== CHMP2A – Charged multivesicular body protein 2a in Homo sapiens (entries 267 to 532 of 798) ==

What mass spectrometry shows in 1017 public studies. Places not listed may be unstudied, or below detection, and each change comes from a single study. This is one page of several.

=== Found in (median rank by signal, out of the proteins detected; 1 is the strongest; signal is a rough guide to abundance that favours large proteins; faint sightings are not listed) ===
  THP-1 macrophages — rank 1800 of 5200 (6 studies, 330 to 2000)
  CA1 region of hippocampus — rank 1800 of 5300 (1 study)
  SW620 cells — rank 2100 of 6800 (3 studies, 1500 to 2300)
  SUM159PT cells — rank 1900 of 5600 (3 studies, 1200 to 3300)
  tumor — rank 2000 of 6200 (1 study)
  MO3.13 cells — rank 1100 of 2000 (1 study)
  Expi293F cells — rank 1500 of 3400 (1 study)
  T-ALL cells — rank 1700 of 4800 (2 studies, 1400 to 2100)
  DAOY cells — rank 2000 of 5900 (2 studies, 970 to 2900)
  prostate cancer organoids — rank 2100 of 7100 (1 study)
  KBM-7 cells — rank 2200 of 7500 (1 study)
  lung tumor — rank 2100 of 6600 (3 studies, 1200 to 2100)
  SKOV3-IP1 cells — rank 2000 of 6300 (1 study)
  HCCLM3 cells — rank 1900 of 5800 (1 study)
  HEK293 cells — rank 2100 of 6800 (34 studies, middle half 1500 to 2400)
  HFFF-TERT fibroblasts (Homo sapiens with Human betaherpesvirus 5) — rank 2100 of 7000 (2 studies, 1000 to 3200)
  AML cells — rank 2000 of 6000 (3 studies, 1600 to 2900)
  AC16 cells — rank 2100 of 6500 (2 studies, 2000 to 2100)
  T cells — rank 1500 of 3500 (4 studies, 1000 to 1700)
  iPSC-derived neurons — rank 2100 of 6800 (6 studies, 1600 to 3000)
  pluripotent stem cells — rank 1900 of 5600 (1 study)
  uterine fluid — rank 1300 of 2400 (1 study)
  MCF-7 cells — rank 2000 of 5900 (23 studies, middle half 1300 to 3600)
  HCT-15 cells — rank 1900 of 5400 (1 study)
  MCF10A cells — rank 2000 of 6000 (8 studies, middle half 1700 to 2600)
  frontal cortex — rank 2000 of 5500 (2 studies, 1500 to 2400)
  HepaRG cells — rank 1200 of 2200 (2 studies, 1000 to 1400)
  trigeminal ganglion — rank 1300 of 2300 (1 study)
  ARPE-19 cells — rank 2100 of 6600 (2 studies, 1300 to 2900)
  COR-L24 cells — rank 2400 of 8500 (1 study)
  neural stem cells — rank 2400 of 8400 (2 studies, 2200 to 2700)
  colorectal cancer organoids — rank 2100 of 6200 (1 study)
  sensorimotor cortex — rank 1500 of 3200 (1 study)
  skeletal muscle — rank 1400 of 2800 (6 studies, 930 to 2500)
  HT-1080 cells — rank 2200 of 6600 (4 studies, 1400 to 2500)
  dermal lymphatic endothelial cells — rank 1800 of 4600 (1 study)
  Panc 10.05 cells — rank 2000 of 5500 (1 study)
  middle temporal gyrus — rank 1500 of 3200 (1 study)
  MDA-MB-468 cells — rank 2100 of 6200 (4 studies, 1500 to 2400)
  K562 cells — rank 2200 of 6500 (18 studies, middle half 2000 to 2600)
  A549-ACE2 cells — rank 2000 of 5700 (3 studies, 1300 to 2600)
  NCI-H2030 cells — rank 2000 of 5600 (2 studies, 1000 to 3000)
  cartilage chondrocytes — rank 1500 of 3100 (1 study)
  DU145 cells — rank 2100 of 6200 (2 studies, 1200 to 3100)
  left atrium — rank 2000 of 5300 (1 study)
  Capan-2 cells — rank 1900 of 4900 (1 study)
  epithelium overlying fibroblastic foci — rank 1400 of 2500 (1 study)
  Ramos cells — rank 2000 of 5500 (4 studies, 1600 to 2700)
  U937 cells — rank 2000 of 5400 (6 studies, 1100 to 2700)
  OKF6/TERT1 cells — rank 1800 of 4100 (1 study)
  osteosarcoma cells — rank 2300 of 7100 (1 study)
  monocytes — rank 1500 of 2900 (4 studies, 1100 to 1700)
  primary hepatocytes — rank 2000 of 5400 (2 studies, 1800 to 2200)
  HMEC-1 cells — rank 1600 of 3300 (1 study)
  EA.hy926 cells — rank 2400 of 7900 (2 studies, 2000 to 2900)
  MEG-01 cells — rank 2400 of 7300 (2 studies, 2300 to 2400)
  Hs 578T cells — rank 2100 of 5600 (2 studies, 1100 to 3100)
  BE(2)-C cells — rank 2400 of 7400 (1 study)
  kidney tubulointerstitium — rank 2300 of 6800 (1 study)
  peripheral blood AML blasts — rank 2100 of 5500 (1 study)
  U251 cells — rank 2100 of 5400 (3 studies, 1800 to 2400)
  bone marrow stromal cells — rank 1500 of 2800 (2 studies, 710 to 2200)
  colon — rank 1900 of 4400 (6 studies, 1200 to 2300)
  sperm — rank 2000 of 5000 (5 studies, 1000 to 3700)
  Caco-2 cells — rank 2200 of 6000 (4 studies, 1600 to 4500)
  coronary artery smooth muscle cells — rank 1800 of 4000 (1 study)
  AC16 cells (Homo sapiens with Severe acute respiratory syndrome coronavirus 2) — rank 1900 of 4400 (1 study)
  NALM-6 cells — rank 2600 of 8100 (1 study)
  left ventricle — rank 2100 of 5600 (4 studies, 1700 to 2900)
  DLD-1 cells — rank 2300 of 6600 (5 studies, 1800 to 3100)
  MDA-MB-231 cells — rank 2000 of 4900 (30 studies, middle half 1700 to 2700)
  cortical organoids — rank 2000 of 4900 (3 studies, 850 to 2700)
  embryoid bodies — rank 2400 of 7200 (1 study)
  synovial fibroblasts — rank 1800 of 4100 (2 studies, 940 to 2700)
  interventricular septum — rank 2100 of 5400 (1 study)
  A375R cells — rank 2200 of 5600 (1 study)
  iPSC-derived neural cells — rank 2600 of 8300 (1 study)
  fibroblasts (Homo sapiens with Murine respirovirus) — rank 2500 of 7300 (1 study)
  kidney — rank 1600 of 3200 (7 studies, 890 to 2200)
  myoblasts — rank 1700 of 3400 (1 study)
  293T cells (Homo sapiens with Severe acute respiratory syndrome coronavirus 2) — rank 2500 of 7600 (1 study)
  293T cells — rank 2500 of 7600 (1 study)
  A2780 cells — rank 2500 of 7600 (2 studies, 2500 to 2600)
  hTERT RPE-1 cells — rank 2500 of 7100 (3 studies, 1700 to 3300)
  SK-N-SH cells — rank 1700 of 3300 (1 study)
  iPSC-derived cardiac cells — rank 2400 of 6800 (1 study)
  UPMM2 cells — rank 1600 of 3000 (1 study)
  HL-60 cells — rank 2200 of 5500 (2 studies, 1100 to 3300)
  SW480 and SW620 cells — rank 1800 of 3700 (1 study)
  RKO cells — rank 2200 of 5200 (7 studies, 920 to 4000)
  EGI-1 cells — rank 2300 of 5800 (1 study)
  Ewing sarcoma xenograft tumors (Homo sapiens with Mus musculus) — rank 2200 of 5600 (1 study)
  fibroblasts — rank 2500 of 6800 (5 studies, 1100 to 2800)
  kidney tubular epithelial cells — rank 2900 of 9200 (1 study)
  myoblasts (Homo sapiens with Zika virus) — rank 1700 of 3300 (1 study)
  cholangiocytes — rank 2600 of 7500 (1 study)
  A549-hACE2 cells — rank 2500 of 6700 (1 study)
  HFFF2 cells (Homo sapiens with Human betaherpesvirus 5) — rank 2500 of 6800 (1 study)
  choroid plexus organoids — rank 2400 of 6300 (1 study)
  LS1034 cells — rank 2700 of 7900 (1 study)
  U-87 MG cells — rank 2600 of 7400 (3 studies, 880 to 3900)
  SupT1 cells — rank 1400 of 2300 (1 study)
  enteroids — rank 2400 of 6300 (1 study)
  HUVEC — rank 2400 of 6300 (6 studies, 1200 to 3700)
  oral squamous cell carcinoma — rank 2000 of 4600 (1 study)
  OVCAR-3 cells — rank 2600 of 7300 (3 studies, 1100 to 3500)
  substantia nigra — rank 2200 of 5000 (2 studies, 1600 to 2700)
  T2 cells — rank 2100 of 4700 (1 study)
  foreskin fibroblasts — rank 2600 of 7200 (1 study)
  ReN-derived astrocytes — rank 1500 of 2300 (1 study)
  SCC13 cells — rank 2000 of 4400 (1 study)
  macrophages — rank 1900 of 3900 (1 study)
  soleus muscle — rank 2100 of 4700 (2 studies, 1200 to 3000)
  bone marrow mesenchymal stromal cells — rank 2100 of 4800 (2 studies, 1400 to 2800)
  stem cell-derived cerebral organoids — rank 2300 of 5600 (1 study)
  MIA PaCa-2 cells — rank 2400 of 6100 (8 studies, middle half 2200 to 2700)
  A549-ACE2 cells (Homo sapiens with Severe acute respiratory syndrome coronavirus 2) — rank 2300 of 5700 (3 studies, 1400 to 2500)
  heart — rank 2000 of 4300 (2 studies, 2000 to 2100)
  pancreatic islets — rank 2300 of 5800 (2 studies, 2000 to 2700)
  differentiated neural progenitor cells — rank 2400 of 5900 (1 study)
  RD cells — rank 2700 of 7700 (2 studies, 2300 to 3200)
  monocytes (Homo sapiens with Zika virus) — rank 1700 of 2800 (1 study)
  cultured cancer cells — rank 2800 of 8300 (1 study)
  SNU-C5 cells — rank 2800 of 8000 (1 study)
  MelJuSo cells — rank 2500 of 6700 (1 study)
  SNU-C5 cells (Homo sapiens with Escherichia coli) — rank 3000 of 9100 (1 study)
  A549-ACE2 cells (Homo sapiens with Severe acute respiratory syndrome-related coronavirus) — rank 2400 of 5700 (1 study)
  SK-N-SH cells (Homo sapiens with West Nile virus) — rank 1800 of 3200 (1 study)
  CD3+ T cells — rank 1700 of 3100 (1 study)
  pheochromocytoma cells — rank 1900 of 3600 (1 study)
  mature monocyte-derived dendritic cells — rank 1900 of 3800 (1 study)
  92-1 cells — rank 1700 of 2900 (1 study)
  KMS-34 cells — rank 2200 of 4700 (1 study)
  MKN45 cells — rank 1600 of 2400 (1 study)
  cultured adipocytes — rank 2400 of 6000 (1 study)
  CaOV3 cells — rank 2200 of 5000 (1 study)
  EOL-1 cells — rank 2400 of 5900 (1 study)
  liver — rank 2200 of 4800 (17 studies, middle half 2000 to 2800)
  PLB-985 cells — rank 2400 of 5900 (1 study)
  hippocampus — rank 2100 of 4200 (3 studies, 2000 to 2100)
  Mono-Mac-6 cells — rank 2500 of 6000 (1 study)
  A549-hACE2 cells (Homo sapiens with Severe acute respiratory syndrome coronavirus 2) — rank 2600 of 6700 (1 study)
  cerebellum — rank 2000 of 3700 (2 studies, 1900 to 2000)
  PL-21 cells — rank 2400 of 5700 (1 study)
  OCI cells — rank 1700 of 2900 (1 study)
  SeAx cells — rank 1900 of 3500 (1 study)
  iPSC-derived macrophages — rank 2200 of 4500 (4 studies, 1600 to 5900)
  intestinal epithelial cell monolayers — rank 2400 of 5500 (1 study)
  hepatocytes — rank 2100 of 4300 (6 studies, 1500 to 2600)
  NUGC-4 cells — rank 1600 of 2300 (1 study)
  H4 neuroglioma cells — rank 1900 of 3500 (1 study)
  iPSC-derived midbrain progenitor cells — rank 2700 of 6700 (1 study)
  cancer cell lines — rank 2700 of 6900 (2 studies, 2000 to 3400)
  RPTEC/TERT1 cells — rank 2100 of 4000 (1 study)
  HCT116 cells — rank 2500 of 5800 (27 studies, middle half 2000 to 2800)
  SK-N-SH cells (Homo sapiens with Japanese encephalitis virus) — rank 1800 of 3200 (1 study)
  NLF cells — rank 2000 of 3600 (1 study)
  medulloblastoma — rank 2900 of 7700 (2 studies, 1600 to 4100)
  HEL cells — rank 2400 of 5500 (1 study)
  T-REx-293 cells — rank 2800 of 7100 (2 studies, 2400 to 3100)
  Kasumi-1 cells — rank 2200 of 4500 (2 studies, 700 to 3700)
  UPMM3 cells — rank 1900 of 3200 (1 study)
  OMM2.3 cells — rank 1900 of 3300 (1 study)
  SK-BR-3 cells — rank 2500 of 5700 (2 studies, 2200 to 2700)
  peripheral blood leukemia cells — rank 2500 of 5600 (3 studies, 1900 to 2500)
  embryonic stem cells — rank 2800 of 7200 (5 studies, 2000 to 3800)
  memory T cells — rank 2500 of 5500 (1 study)
  MFM223 and MDA-MB-231 cells — rank 2800 of 6900 (1 study)
  hepatocyte spheroids — rank 2000 of 3700 (1 study)
  adipose tissue mast cells — rank 1800 of 3000 (1 study)
  fibroblastic foci — rank 1700 of 2700 (1 study)
  myocardium — rank 2600 of 6000 (1 study)
  SW1990 cells — rank 2800 of 7000 (1 study)
  CD34+ hematopoietic stem/progenitor cells — rank 2800 of 7000 (1 study)
  glioma stem cells — rank 3100 of 8500 (2 studies, 2800 to 3300)
  bone marrow plasma cells — rank 2400 of 4900 (2 studies, 1600 to 3100)
  MCF7 and T47D cells — rank 2900 of 7400 (1 study)
  HFF-1 cells — rank 2500 of 5400 (3 studies, 2100 to 2800)
  JJN-3 cells — rank 3100 of 8400 (1 study)
  MUTZ-3 cells — rank 2200 of 4200 (1 study)
  1BR3-hTERT cells — rank 2900 of 7400 (1 study)
  OCI-AML5 cells — rank 2600 of 5900 (1 study)
  OV231 cells — rank 2900 of 7200 (1 study)
  H226 cells — rank 1900 of 3100 (1 study)
  mammary xenograft tumor (Homo sapiens with Mus musculus) — rank 3100 of 8100 (1 study)
  differentiated neurons — rank 2000 of 3200 (1 study)
  SW1463 cells — rank 3200 of 8600 (1 study)
  proximal tubular epithelial cells — rank 2800 of 6400 (1 study)
  cancer-associated fibroblasts — rank 2800 of 6700 (2 studies, 1900 to 3800)
  meibomian gland carcinoma cells — rank 2100 of 3800 (1 study)
  brain microvascular endothelial cells — rank 2400 of 4900 (5 studies, 1600 to 3000)
  high-grade glioma — rank 2100 of 3500 (2 studies, 1400 to 2700)
  iPS cells — rank 2300 of 4300 (3 studies, 2100 to 2700)
  dental pulp stem cells — rank 2300 of 4400 (1 study)
  HGEK-16 gingival keratinocytes (Homo sapiens with Aggregatibacter actinomycetemcomitans) — rank 2000 of 3300 (1 study)
  UM-UC-3 cells — rank 2500 of 5200 (1 study)
  ileum — rank 2100 of 3500 (1 study)
  KCNR cells — rank 3300 of 8700 (1 study)
  ovarian carcinoma — rank 2400 of 4400 (1 study)
  testis — rank 2700 of 5700 (1 study)
  BJ-5ta cells — rank 2900 of 6400 (1 study)
  craniopharyngioma — rank 2200 of 3600 (1 study)
  NCI-H838 cells — rank 2000 of 3100 (1 study)
  mature monocyte-derived dendritic cells (Homo sapiens with human herpesvirus 2) — rank 2200 of 3800 (1 study)
  podocytes — rank 1900 of 2900 (1 study)
  neuroblastoma cells — rank 2200 of 3800 (1 study)
  OE33 cells — rank 2700 of 5500 (1 study)
  LS174T cells — rank 2500 of 4700 (2 studies, 2300 to 2700)
  monocyte-derived mature dendritic cells — rank 2300 of 3900 (1 study)
  liver spheroids — rank 2800 of 5900 (1 study)
  THP-1 cells (Homo sapiens with Semliki Forest virus) — rank 2600 of 4900 (1 study)
  iPSC-derived cardiomyocytes — rank 2900 of 6400 (4 studies, 2700 to 3200)
  SD-1 cells — rank 2800 of 5700 (1 study)
  SaOS-2 cells — rank 2700 of 5400 (2 studies, 2000 to 3400)
  LS180 cells — rank 3800 of 11000 (1 study)
  Burkitt lymphoma tumor — rank 2600 of 4900 (1 study)
  MOLM-13 cells — rank 3200 of 7600 (2 studies, 2900 to 3600)
  AML blasts — rank 2800 of 5800 (2 studies, 2400 to 3200)
  SK-N-BE(2) cells — rank 3000 of 6600 (2 studies, 2700 to 3300)
  BT-474 cells — rank 2800 of 5800 (4 studies, 1100 to 3800)
  endothelial cells — rank 2400 of 4300 (1 study)
  PSN1 cells — rank 3500 of 8900 (1 study)
  jejunal mucosa — rank 3000 of 6400 (1 study)
  femoral artery — rank 2300 of 3600 (1 study)
  ovarian clear cell carcinoma cells — rank 2900 of 6100 (1 study)
  NB4 cells — rank 2600 of 4900 (2 studies, 2200 to 3100)
  HaCaT cells (Homo sapiens with Human alphaherpesvirus 1) — rank 2900 of 5800 (1 study)
  skin-derived mast cells — rank 2400 of 4100 (1 study)
  HPAC cells — rank 3000 of 6100 (1 study)
  bronchial epithelial cells — rank 2300 of 3700 (3 studies, 760 to 3000)
  KM12 cells — rank 3100 of 6700 (1 study)
  NCI-H1568 cells — rank 3200 of 7200 (1 study)
  pluripotent stem cell-derived neurons — rank 2400 of 4100 (1 study)
  white matter — rank 2300 of 3600 (3 studies, 1100 to 3700)
  GSC456 glioblastoma stem cells — rank 3200 of 7000 (1 study)
  OCI-AML2 cells — rank 2500 of 4400 (2 studies, 1600 to 3500)
  muscle-tendon tissue — rank 2100 of 3000 (1 study)
  OCI-AML3 cells — rank 2500 of 4100 (3 studies, 820 to 2900)
  cervical squamous cell carcinoma cells — rank 3100 of 6300 (1 study)
  brainstem — rank 2400 of 4000 (1 study)
  U2OS cells — rank 3200 of 6700 (9 studies, middle half 3100 to 4300)
  JSQ-3 cells — rank 2200 of 3300 (1 study)
  tumor pericytes — rank 2900 of 5600 (1 study)
  KGN cells — rank 2500 of 4100 (1 study)
  RS4;11 cells — rank 3000 of 5800 (1 study)
  lymphoma cell lines — rank 3700 of 9100 (1 study)
  MAST109 cells — rank 3700 of 8700 (1 study)
  monocyte-derived mature dendritic cells (Homo sapiens with Human alphaherpesvirus 2) — rank 2500 of 3900 (1 study)
  GAMG cells — rank 3300 of 7000 (2 studies, 2800 to 3800)
  HaCaT cells — rank 3300 of 7100 (4 studies, 1700 to 5100)
  jejunal enteroids — rank 3200 of 6700 (1 study)
  VCaP cells — rank 3200 of 6300 (2 studies, 3100 to 3200)
  Huh7 cells (Homo sapiens with Severe acute respiratory syndrome coronavirus 2) — rank 3100 of 5900 (2 studies, 2600 to 3500)
  SET-2 cells — rank 3100 of 5900 (1 study)
  naive T cells — rank 2900 of 5400 (1 study)
  bone marrow mesenchymal progenitor cells — rank 2400 of 3500 (1 study)
  SIG-M5 cells — rank 3100 of 5800 (1 study)
  kidney organoids — rank 2500 of 3800 (2 studies, 2400 to 2500)
  monocyte-derived mature dendritic cells (Homo sapiens with Human alphaherpesvirus 1) — rank 2500 of 3900 (1 study)
  astrocytes (Homo sapiens with Severe acute respiratory syndrome coronavirus 2) — rank 3000 of 5600 (1 study)
  bronchial epithelial cells (Homo sapiens with Severe acute respiratory syndrome-related coronavirus) — rank 3000 of 5400 (1 study)
  astrocytes (Homo sapiens with Human immunodeficiency virus 1 with Severe acute respiratory syndrome coronavirus 2) — rank 3000 of 5600 (1 study)
  patient-derived tumoroids — rank 3300 of 6600 (1 study)
  granulosa cells — rank 2400 of 3400 (1 study)
  anterior lens capsule — rank 3000 of 5500 (1 study)
  premotor cortex — rank 2500 of 3700 (1 study)